**Dmd, Dystrophin in Mus musculus [P11531]**

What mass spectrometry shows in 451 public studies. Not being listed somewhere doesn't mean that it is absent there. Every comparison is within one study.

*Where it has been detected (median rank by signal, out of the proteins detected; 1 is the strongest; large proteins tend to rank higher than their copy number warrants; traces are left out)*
flexor digitorum brevis muscle — rank 42 of 1700 (1 study)
intestinal smooth muscle — rank 38 of 960 (1 study)
diaphragm — rank 100 of 6100 (1 study)
muscle — rank 140 of 3500 (3 studies, 64 to 150)
triceps brachii muscle — rank 170 of 2000 (1 study)
cerebral microvessels — rank 180 of 2300 (1 study)
heart left ventricle — rank 200 of 2500 (8 studies, middle half 150 to 340)
quadriceps muscle — rank 230 of 3100 (3 studies, 62 to 580)
skeletal muscle fibers — rank 160 of 1500 (3 studies, 87 to 1100)
rectus femoris muscle — rank 230 of 2700 (1 study)
left atrium — rank 340 of 5300 (2 studies, 150 to 530)
right atrium — rank 360 of 5500 (2 studies, 160 to 560)
muscle-tendon junction — rank 280 of 3400 (1 study)
aortic arch — rank 210 of 1900 (2 studies, 25 to 400)
heart — rank 280 of 3400 (35 studies, middle half 180 to 600)
thoracic aorta — rank 330 of 4400 (2 studies, 200 to 460)
aortic root — rank 260 of 2400 (1 study)
heart infarct border zone — rank 290 of 2900 (1 study)
primary neurons — rank 540 of 9200 (1 study)
left ventricle — rank 390 of 4700 (6 studies, 36 to 1100)
cardiomyocytes — rank 230 of 1600 (4 studies, 74 to 320)
right ventricle — rank 400 of 4800 (4 studies, 200 to 1100)
aorta — rank 380 of 3600 (5 studies, 120 to 780)
sciatic nerve — rank 400 of 3900 (4 studies, 120 to 660)
skeletal muscle — rank 370 of 3200 (16 studies, middle half 94 to 580)
extensor digitorum longus muscle — rank 380 of 3400 (2 studies, 55 to 700)
dorsal root ganglion — rank 610 of 6600 (2 studies, 400 to 820)
soleus muscle — rank 400 of 2700 (9 studies, middle half 330 to 490)
gastrocnemius muscle — rank 460 of 3100 (6 studies, 350 to 620)
tibialis anterior muscle — rank 390 of 1900 (4 studies, 220 to 460)
superior mesenteric artery — rank 500 of 2400 (1 study)
small mesenteric artery — rank 340 of 1100 (1 study)
cortical GFP-negative cells — rank 760 of 3900 (2 studies, 670 to 850)
intestinal crypt (Paneth cell-enriched) — rank 390 of 1000 (1 study)
tendon — rank 690 of 3000 (2 studies, 620 to 750)
middle cerebral artery — rank 420 of 1100 (1 study)
muscle stem cells — rank 1100 of 5900 (2 studies, 390 to 1700)
midbrain — rank 1000 of 5100 (1 study)
mesangial cells — rank 900 of 3500 (1 study)
kidney glomerulus — rank 1400 of 8800 (1 study)
glomeruli — rank 1600 of 9700 (1 study)
large intestine — rank 1400 of 7300 (1 study)
peripheral nerve — rank 900 of 2900 (1 study)
intestinal villus — rank 530 of 1000 (1 study)
cecum — rank 1100 of 4200 (1 study)
forebrain — rank 1500 of 7600 (1 study)
stomach — rank 1500 of 7700 (3 studies, 940 to 2000)
colon (Mus musculus with Citrobacter rodentium) — rank 1200 of 4700 (1 study)
cortical astrocytes — rank 1400 of 6500 (1 study)
lung — rank 1400 of 6000 (16 studies, middle half 1100 to 2300)
submandibular gland — rank 1200 of 3900 (1 study)
preCFU-E bone marrow progenitors — rank 1300 of 4400 (1 study)
urine — rank 900 of 2000 (1 study)
embryonic fibroblasts — rank 1600 of 6400 (7 studies, 840 to 3600)
subcutaneous adipose tissue — rank 1600 of 6200 (2 studies, 520 to 2700)
neural retina — rank 1700 of 6200 (2 studies, 1100 to 2200)
NSC-34 cells — rank 1800 of 6300 (1 study)
brain endothelial cells — rank 1700 of 5500 (3 studies, 1300 to 2200)
prefrontal cortex — rank 1800 of 6200 (3 studies, 1600 to 1900)
sublingual gland — rank 1400 of 3900 (1 study)
ileum — rank 1400 of 3800 (2 studies, 540 to 2300)
cardiac endothelial cells — rank 1100 of 2100 (1 study)
skin — rank 1700 of 5400 (2 studies, 900 to 2600)
thalamus — rank 2200 of 8800 (1 study)
visceral adipose tissue — rank 1900 of 6300 (2 studies, 630 to 3200)
pancreas — rank 2100 of 7400 (2 studies, 1900 to 2200)
liver endothelial cells — rank 1600 of 4100 (1 study)
colon — rank 1500 of 3400 (11 studies, middle half 1200 to 1500)
hippocampal neurons — rank 2200 of 7300 (2 studies, 1900 to 2500)
cortical cultures (Mus musculus with Human alphaherpesvirus 1) — rank 1600 of 4100 (1 study)
ovary — rank 2200 of 6900 (2 studies, 1400 to 3000)
cerebral cortex — rank 2000 of 5600 (12 studies, middle half 1800 to 2800)
distal colon — rank 2100 of 6000 (1 study)
circle of Willis — rank 1700 of 4000 (1 study)
lung tumor — rank 2100 of 5500 (1 study)
spermatocytes — rank 2300 of 7000 (1 study)
hypothalamus — rank 2200 of 6300 (5 studies, 1600 to 2600)
proximal colon — rank 2200 of 5900 (1 study)
cardiac outflow tract — rank 2200 of 6200 (1 study)
testis — rank 2600 of 8400 (3 studies, 140 to 5600)
NIH-3T3 cells — rank 2200 of 6200 (2 studies, 1300 to 3200)
retina — rank 1900 of 4600 (8 studies, middle half 1800 to 2800)
small intestine — rank 2200 of 6000 (2 studies, 1900 to 2500)
alveolar type 2 cells — rank 1700 of 3700 (1 study)
astrocytes — rank 2400 of 6800 (2 studies, 1500 to 3300)
back skin dermis — rank 1200 of 1900 (1 study)
hippocampus — rank 2100 of 5000 (27 studies, middle half 1900 to 2700)
mIMCD3 cells — rank 2200 of 5400 (1 study)
fetal liver HSPCs — rank 1800 of 3800 (1 study)
subcutaneous white adipose tissue — rank 2400 of 6100 (3 studies, 2200 to 2800)
gonadal white adipocytes — rank 2600 of 7600 (1 study)
brown adipose tissue — rank 2100 of 4700 (7 studies, 940 to 3600)
cerebellum — rank 2300 of 6000 (7 studies, 930 to 3900)
GT1-7 cells — rank 2000 of 4200 (1 study)
cortical cultures — rank 2000 of 4200 (1 study)
epididymal white adipose tissue — rank 2300 of 5500 (4 studies, 1700 to 3600)
C2C12 myotubes — rank 1900 of 3800 (3 studies, 52 to 3500)
hepatocytes — rank 2700 of 7100 (2 studies, 2600 to 2700)
tenocytes — rank 2500 of 6200 (1 study)
spinal cord — rank 2300 of 5400 (2 studies, 2200 to 2400)
RAW264.7 cells (Mus musculus with Streptococcus suis) — rank 1700 of 2800 (1 study)
intestine — rank 2800 of 7600 (3 studies, 1900 to 3000)
brain — rank 2500 of 5800 (32 studies, middle half 1900 to 3000)
round spermatids — rank 2700 of 7000 (1 study)
jejunum — rank 2900 of 7600 (2 studies, 2300 to 3400)
olfactory bulb — rank 2000 of 3600 (3 studies, 1900 to 2600)
mammary tumor cells — rank 1700 of 2700 (1 study)
glomerulus — rank 2600 of 6200 (4 studies, 1100 to 2900)
spermatogonia — rank 2800 of 7300 (1 study)
gonadal adipose tissue — rank 2700 of 6400 (1 study)
liver — rank 2500 of 5400 (60 studies, middle half 2100 to 2900)
kidney tubules — rank 2700 of 6100 (2 studies, 2600 to 2800)
pericytes — rank 2400 of 5000 (1 study)
nucleus accumbens — rank 2600 of 5400 (1 study)
paw skin — rank 3000 of 6900 (2 studies, 2700 to 3200)
cortico-hippocampal neurons — rank 2200 of 3800 (1 study)
dentate gyrus — rank 2500 of 4700 (1 study)
kidney — rank 2800 of 5800 (17 studies, middle half 2700 to 3100)
spleen — rank 3200 of 7800 (8 studies, middle half 2100 to 3900)
liver sinusoidal endothelial cells — rank 3000 of 6500 (1 study)
back skin — rank 2200 of 3600 (1 study)
striatum — rank 2900 of 6100 (6 studies, 900 to 3900)
cortex — rank 2800 of 5400 (2 studies, 2200 to 3500)
hepatoma cells — rank 3600 of 8600 (1 study)
preMegE bone marrow progenitors — rank 2500 of 4200 (1 study)
spinal cord neural stem cells — rank 2900 of 5400 (1 study)
forepaw — rank 2300 of 3500 (1 study)
intestinal crypts — rank 2400 of 3800 (2 studies, 2100 to 2700)
lens — rank 2200 of 3200 (1 study)
ventral tegmental area — rank 2200 of 3200 (1 study)
pancreatic epithelial cells — rank 2900 of 5400 (1 study)
spinal cord stem cell cultures — rank 2800 of 4900 (1 study)
colon epithelium (Mus musculus with Citrobacter rodentium) — rank 3200 of 6300 (1 study)
corpus callosum — rank 2900 of 5100 (2 studies, 2700 to 3100)
embryonic stem cells — rank 2900 of 5200 (17 studies, middle half 2500 to 3200)
cortical neurons — rank 3100 of 5500 (5 studies, 470 to 3300)
neocortex — rank 3100 of 5100 (1 study)
neural stem cells — rank 3100 of 5200 (2 studies, 900 to 5300)
gastric epithelial cells — rank 2900 of 4400 (1 study)
pluripotent stem cells — rank 3700 of 7000 (1 study)
podocytes — rank 3200 of 5500 (2 studies, 1500 to 5000)
Paneth cells — rank 3000 of 4600 (1 study)
N9 microglia — rank 3500 of 6300 (1 study)
Paneth cells (Mus musculus with Salmonella enterica) — rank 3000 of 4600 (1 study)
nucleus pulposus — rank 2900 of 4300 (1 study)
cultured hippocampal neurons — rank 3100 of 4400 (1 study)
neuroblastoma tumor — rank 4300 of 8200 (2 studies, 4200 to 4300)
colon epithelial cells — rank 4000 of 7300 (2 studies, 3500 to 4600)
T cells — rank 4200 of 7400 (1 study)
gastruloids — rank 3700 of 5500 (1 study)
CGR8 cells — rank 4000 of 6000 (1 study)
mast cells — rank 4300 of 6600 (1 study)
pancreatic islets — rank 4500 of 7000 (2 studies, 3400 to 5500)
B16-F10 cells — rank 4800 of 7400 (1 study)
Hepa 1-6 cells — rank 5100 of 7800 (1 study)

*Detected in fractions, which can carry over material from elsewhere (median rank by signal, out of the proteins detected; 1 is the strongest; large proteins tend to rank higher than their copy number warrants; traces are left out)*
skeletal muscle, integral membranes — rank 18 of 1100 (1 study)
gastrocnemius muscle, soluble fraction — rank 36 of 4300 (1 study)
heart, decellularized extracellular matrix — rank 38 of 2600 (1 study)
heart, integral membranes — rank 39 of 1100 (1 study)
urinary bladder, integral membranes — rank 88 of 1800 (1 study)
skeletal muscle, myofibrillar fraction — rank 120 of 1100 (1 study)
heart left ventricle, soluble fraction — rank 270 of 3800 (1 study)
heart, membranes — rank 270 of 3800 (2 studies, 49 to 500)
skeletal muscle, cytosol — rank 170 of 1500 (1 study)
triceps brachii muscle, myofibrillar fraction — rank 97 of 460 (1 study)
skeletal muscle, insoluble fraction — rank 260 of 1800 (1 study)
prostate dorsolateral lobe, extracellular matrix — rank 280 of 1200 (1 study)
heart, mitochondria — rank 540 of 2500 (2 studies, 230 to 860)
cytotoxic T cells, extracellular vesicles — rank 440 of 1500 (1 study)
cerebral cortex, synaptoneurosomes — rank 1100 of 8600 (1 study)
skeletal muscle, soluble fraction — rank 690 of 3100 (1 study)
GT1-7 cells, mitochondria — rank 790 of 3400 (1 study)
lung, nuclear extract — rank 1300 of 7400 (1 study)
hippocampus, synaptosomes — rank 1400 of 6400 (2 studies, 1300 to 1600)
retina, membranes — rank 1200 of 4200 (1 study)
brain microvessels, microvascular fragments — rank 1700 of 9100 (1 study)
cerebral cortex, synaptosomes — rank 1500 of 6400 (2 studies, 1400 to 1600)
bone marrow, membranes — rank 1800 of 8500 (1 study)
hippocampus, cytosol — rank 1900 of 7800 (1 study)
liver, nuclear extract — rank 1900 of 6500 (1 study)
cerebral cortex, cytosol — rank 2300 of 8200 (1 study)

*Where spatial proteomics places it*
plasma membrane — liver, E14TG2a cells

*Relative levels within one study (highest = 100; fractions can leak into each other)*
mesangial cells 100, podocytes 49
intestinal smooth muscle 100, intestinal crypt (Paneth cell-enriched) 9, intestinal villus 7
muscle-tendon junction 100, skeletal muscle 95, tendon 39
heart 100, skeletal muscle 87, stomach 52, large intestine 34, down to bone marrow 7
sciatic nerve 100, dorsal root ganglion 34, dorsal spinal cord 7, paw skin 7
fractions of 4T1 cells: small extracellular vesicles 100, blebbisomes 91, large extracellular vesicles 64, 2800 g pellet 51, down to motile vesicles 37

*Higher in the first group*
4 weeks vs 1 week of age [brain of C57BL/6J mice]: 1.6x (n=9)
Clpp knockout plus Lonp1 knockdown vs control [immortalized mouse embryonic fibroblasts]: quantified only in CLPP KO + LONP1 KD (n=3)
Lonp1 siRNA knockdown vs non-targeting siRNA, both in Clpp knockout cells [immortalized mouse embryonic fibroblasts]: quantified only in CLPP KO + LONP1 KD (n=3)
2i + LIF medium vs serum + LIF medium [46C mouse embryonic stem cells]: 1.5x (n=2)
Rbm20 R636Q knock-in vs wild type [NP-40 soluble fraction of left ventricles of 14-17 week old mice]: 1.4x (n=6)
high-fat diet-induced obesity vs chow-fed control [inguinal white adipose tissue of adult male C57BL/6J mice]: 1.9x (n=5)
4 weeks vs 1 week of age [liver of C57BL/6J mice]: 1.6x (n=10)
long-acting glucagon analogue vs vehicle, chow diet [liver of mice]: 1.7x (n=4)
450 mOsm/l medium vs 350 mOsm/l control, both at 37 °C [quiescent primary lung fibroblasts from mice, grown to confluence in culture]: 1.5x (n=2)
Ndufs4 knockout vs non-targeting control [allograft tumors of mouse melanoma cells grown in C57BL/6 mice]: 1.5x (n=4)
beta-cell Vps41 knockout vs floxed control [pancreatic islets of female mice]: 2.6x (n=3)
glutamatergic neuron-specific Fbxo7 knockout vs wild type [synaptic membrane fraction from striatum of mice]: 1.7x (n=3)

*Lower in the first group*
high-fat diet vs normal chow diet [aorta arch of adult male Ldlr-/- mice]: 1.6x (n=5)
angiotensin II infusion vs saline [aorta segments of adult male Apoe-/- mice]: 1.6x (n=48)
angiotensin II infusion vs saline [aorta segments of adult male Ldlr-/- mice]: 1.7x (n=48)
high-fat diet vs regular chow diet, 6 months [aorta of Ldlr-deficient mice]: 2.4x (n=4)
DSS colitis day 10 vs healthy [decellularized extracellular matrix of colon from mice]: 3x (n=5)
DSS colitis day 80 vs healthy [decellularized extracellular matrix of colon from mice]: 1.7x (n=5)
CYLD-deficient vs wild-type, day 3 of reprogramming [mouse embryonic fibroblasts and early iPSC colonies during reprogramming with Yamanaka factors]: 2x (n=3)
CYLD-deficient vs wild-type, day 4 of reprogramming [mouse embryonic fibroblasts and early iPSC colonies during reprogramming with Yamanaka factors]: 2.4x (n=3)
48 h of epiblast-like cell induction vs untreated [mouse embryonic stem cells (E14TG2a) differentiated towards epiblast-like cells]: 1.9x (n=4)
72 h of epiblast-like cell induction vs untreated [mouse embryonic stem cells (E14TG2a) differentiated towards epiblast-like cells]: 1.8x (n=4)
serum/LIF steady state vs 2iL ground state [mouse E14Tg2a embryonic stem cells]: 1.7x (n=3)
XO vs XX wild type [female 1.8 XX mouse embryonic stem cells]: 1.8x (n=6)
epiblast-like cells (48 h differentiation) vs naive embryonic stem cells, both wild type [epiblast-like cells differentiated for 48 h from mouse J1 embryonic stem cells vs naive mouse J1 embryonic stem cells cultured in 2i/LIF]: 1.6x (n=3)
RDEB vs wild type, 10 weeks old [forepaws of mice]: 2.2x (n=3)
medium from Atg7 knockout adipocytes vs medium from wild type adipocytes, both on high-fat diet [medium conditioned for 24 h by gonadal white adipose tissue adipocytes from high-fat-diet-fed mice]: 2.3x (n=4)
Ssbp1 knockout vs control [ultrapure mitochondria isolated from hearts of 17-week-old mice]: 1.5x (n=5)
heterozygous Chchd10 mutant knock-in vs wild type [heart tissue of mice]: 1.9x (n=4)
DEN-induced tumor vs saline-treated liver [mitochondria isolated from liver of adult C3H/HeJ mice]: 1.9x (n=8)
bleomycin vs saline, in Vcan heterozygous mice [lung tissue of mice]: 1.7x (n=3)
IgE and IL-33 vs untreated [cultured primary mouse mast cells]: 2x (n=4)
IL-4 and IL-33 vs untreated [cultured primary mouse mast cells]: 2.4x (n=4)
IgE, IL-4 and IL-33 vs untreated [cultured primary mouse mast cells]: 3.3x (n=4)
Pkp2 conditional knockout vs control [right ventricle of mice]: 1.4x (n=5)
dietary restriction vs ad libitum feeding [small intestinal crypts of young mice]: 1.8x (n=4)
smooth muscle-specific LRP1 knockout vs wild type [superior mesenteric artery of 14-week-old mice]: 1.8x (n=4)

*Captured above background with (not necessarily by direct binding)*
astrocyte TurboID pull-down vs tdTomato control pull-down, both PBS-injected [streptavidin pull-downs of biotinylated proteins from cortex of adult mice with astrocyte-specific AAV expression]: 3.3x (n=3)
astrocyte TurboID pull-down vs tdTomato control pull-down, both LPS-injected [streptavidin pull-downs of biotinylated proteins from cortex of adult mice with astrocyte-specific AAV expression]: 5.2x (n=3)
astrocyte TurboID endfoot pull-down vs tdTomato control pull-down, both PBS-injected [streptavidin pull-downs of biotinylated proteins from isolated cortical blood vessels of adult mice with astrocyte-specific AAV expression]: quantified only in TurboID PBS (n=3)
astrocyte TurboID endfoot pull-down vs tdTomato control pull-down, both LPS-injected [streptavidin pull-downs of biotinylated proteins from isolated cortical blood vessels of adult mice with astrocyte-specific AAV expression]: quantified only in TurboID LPS (n=3)
anti-gephyrin antibody 3B11 pull-down vs control IgG pull-down [pull-downs with anti-gephyrin or control binders from cortex and hippocampus lysates of adult C57BL/6J mice vs pull-downs with control IgG from cortex and hippocampus lysates of adult C57BL/6J mice]: quantified only in 3B11 antibody (n=3, technical repeats)
FLAG-Egr1-uORF pull-down vs NIF control pull-down, without cLTP [anti-FLAG pull-downs from cultured mouse primary neurons]: quantified only in uORF basal (n=3)
titin-BioID knock-in vs wild type [streptavidin pull-downs from quadriceps muscle of adult mice]: 6.4x (n=3)
neurofascin-155-TurboID proximity labelling vs no-TurboID control [streptavidin pull-downs from sternocleidomastoid muscle of biotin-injected mice]: 46x (n=2)
Anxa1-Cre APEX2 pull-down vs Cre-negative control, Lrrk2 G2019S vehicle [streptavidin pull-downs of APEX2-biotinylated proteins from the substantia nigra pars compacta of adult mice with Anxa1-Cre-targeted dopamine neurons]: quantified only in G2019S vehicle (n=3)

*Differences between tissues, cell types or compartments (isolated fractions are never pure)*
MoVes vs small EVs [extracellular vesicles from mouse 4T1 breast cancer cells]: 2.4x lower (n=3)
MoVes vs large EVs [extracellular vesicles from mouse 4T1 breast cancer cells]: 2x lower (n=3)
brain capillary fraction vs whole brain lysate [Mus musculus]: 1.6x higher (n=4)
isolated brain endothelial cells vs full brain tissue [Mus musculus]: 1.8x higher (n=4)
GFP-positive interneurons vs GFP-negative cells, both from sham mice [Mus musculus]: 4.2x lower (n=6)
cTECs vs mTECs [Mus musculus]: 1.5x higher (n=3)
distal vs proximal colon epithelium [Mus musculus]: 1.7x higher (n=4)
dorsal spinal cord vs dorsal root ganglia [Mus musculus]: 4.5x lower (n=6)
crypt region (Paneth cell-enriched) vs smooth muscle [laser-capture microdissected regions of mouse small intestine]: 11x lower (n=3)
kidney vs liver, ZT10 [Mus musculus nuclear extract]: 1.7x lower (n=3)
liver vs brain [Mus musculus]: 1.4x lower (n=2)
lung vs liver, ZT10 [Mus musculus nuclear extract]: 2.1x higher (n=3)
type IIb vs type I fibers [myosin-heavy-chain-immunolabeled, laser-microdissected skeletal muscle fibers from soleus and tibialis anterior of wild-type mice]: 3x lower (n=15)
type IIx vs type I fibers [myosin-heavy-chain-immunolabeled, laser-microdissected skeletal muscle fibers from soleus and tibialis anterior of wild-type mice]: 2.6x lower (n=13)
tendon vs central muscle [soleus muscle of mice, dissected into parts]: 2.5x lower (n=4)
tendon vs muscle-tendon junction [soleus muscle of mice, dissected into parts]: 2.7x lower (n=4)

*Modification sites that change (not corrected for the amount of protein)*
S3483 phosphorylation (P11531): 30 min of epiblast-like cell induction vs untreated [mouse embryonic stem cells (E14TG2a) differentiated towards epiblast-like cells]: 3.4x higher (n=4)
S3549 phosphorylation (P11532): 4OHT induction of cRAF-ErT2 (2 h) vs non-induced, both with DMSO [Erk1-knockout, Erk2-null mouse embryonic stem cells expressing analogue-sensitive Erk2 Q103A and inducible cRAF-ErT2]: 1.6x higher (n=3)
S3616 phosphorylation (P11531): P301S (PS19) tauopathy model vs wild type [brain (anterior left hemisphere) of mice]: 1.6x higher (n=4)
S3616 phosphorylation (P11531): etoposide (0.5 µM, 4 h) vs untreated [mouse embryonic stem cells grown in SILAC medium]: 2x higher (n=2)
S3616 phosphorylation (P11531): ErbB2 knock-in with ERRα knockout vs wild type [hearts of 15-week-old male FVB mice]: 1.8x higher (n=5)
S3617 phosphorylation (P11531): etoposide (0.5 µM, 4 h) vs untreated [mouse embryonic stem cells grown in SILAC medium]: 1.9x higher (n=2)
T58 phosphorylation (P11531): day 3 vs day 1 after plating, wild-type Erk1 [mouse NIH3T3 cell clones stably expressing human Erk1]: 2.3x lower (n=3)